**Alpha-soluble NSF attachment protein, putative (PF3D7_0509000), Plasmodium falciparum**

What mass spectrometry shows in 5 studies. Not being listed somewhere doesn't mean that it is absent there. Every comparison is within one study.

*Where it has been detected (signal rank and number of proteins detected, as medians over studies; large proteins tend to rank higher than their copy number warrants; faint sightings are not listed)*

stage V gametocytes; no. 540 of 2300 (1 study)
gametocytes; no. 900 of 4300 (1 study)
cultured cells (Plasmodium falciparum with Homo sapiens); no. 820 of 2500 (1 study)
asexual blood stage (Plasmodium falciparum with Homo sapiens); no. 1400 of 5900 (1 study)
cultured cells; no. 1200 of 3800 (2 studies, 1100 to 1300)